**Serine-free versus serine-replete medium in activated GOT1-deficient mouse CD8+ T cells**

CD8+ T cells from mice with a T cell-specific deletion of GOT1, the cytosolic aspartate aminotransferase, were activated with anti-CD3 and anti-CD28 for 24 hours with or without serine in the medium. Without GOT1 these cells are thought to rely more on external serine, because serine synthesis from glycolysis needs cytosolic NAD+. Serine-derived one-carbon units feed purine and thymidylate synthesis.

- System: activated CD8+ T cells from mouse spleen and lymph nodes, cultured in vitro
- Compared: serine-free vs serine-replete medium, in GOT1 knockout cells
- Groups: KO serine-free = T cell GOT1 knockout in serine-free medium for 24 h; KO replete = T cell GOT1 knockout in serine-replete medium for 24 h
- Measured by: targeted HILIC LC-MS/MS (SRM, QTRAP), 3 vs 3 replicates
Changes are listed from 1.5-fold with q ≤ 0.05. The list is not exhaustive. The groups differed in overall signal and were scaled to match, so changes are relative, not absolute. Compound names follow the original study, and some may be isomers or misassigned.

Of 141 compounds tested, 8 were higher and 12 lower in “KO serine-free” than in “KO replete”.

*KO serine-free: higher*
compound	fold_change
AICAR	24×
Ribose phosphate	2.8×
Carbamoyl phosphate	2.8×
Alanine	2.7×
Sarcosine	2.5×
UTP	1.6×
Uridine	1.6×
4-Aminobenzoic acid	1.5×

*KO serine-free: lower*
metabolite	fold_change
Serine	5.1×
Thymidine	5.1×
Fructose 1,6-bisphosphate	2.2×
Adenine	2×
Phosphoserine	1.9×
Glycerophosphocholine	1.8×
Phosphorylcholine	1.8×
Sedoheptulose 1,7-bisphosphate	1.8×
1-Methyladenosine	1.7×
Octulose phosphate	1.6×
Adenosine	1.5×
NADH	1.5×

AICAR rises about 24-fold when serine is removed. Converting AICAR onward needs a folate-bound one-carbon unit, largely supplied by serine, so the rise points to a stall in purine synthesis. Serine and thymidine both fall about five-fold, which fits a shortage of one-carbon units.